**Danio rerio atic Bifunctional purine biosynthesis protein ATIC [B3DKL0]**

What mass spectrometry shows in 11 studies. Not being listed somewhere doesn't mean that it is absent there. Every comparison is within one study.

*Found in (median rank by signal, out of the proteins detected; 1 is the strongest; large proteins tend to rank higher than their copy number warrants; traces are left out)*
• embryo  #120 of 1000 (2 studies, 120 to 130)
• sperm  #430 of 4700 (1 study)
• PAC2 cells  #620 of 6400 (1 study)
• endothelial cells  #500 of 2000 (1 study)
• larva  #710 of 3700 (2 studies, 660 to 760)
• liver  #1000 of 5200 (1 study)
• larval trunk  #1200 of 5700 (1 study)
• eye  #970 of 2700 (1 study)
• atrium  #2400 of 5300 (1 study)
• ventricle  #3000 of 5000 (1 study)

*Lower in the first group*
• day 28 (late stationary phase) vs day 4 (early exponential phase) [zebrafish PAC2 embryonic cell line cultured cells]: 1.9× (n=3)